Mus musculus Tmco2, Transmembrane and coiled-coil domain-containing protein 2

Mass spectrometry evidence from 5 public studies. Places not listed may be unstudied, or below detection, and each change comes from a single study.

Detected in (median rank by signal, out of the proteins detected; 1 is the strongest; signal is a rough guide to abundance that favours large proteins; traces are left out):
sperm  #920 of 3800 (2 studies, 880 to 950)
testis  #2800 of 7200 (2 studies, 2200 to 3300)

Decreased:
testis of six-week-old male C57 mice; NHWD870 (4 mg/kg, 3 weeks) vs untreated: 1.7-fold (n=3)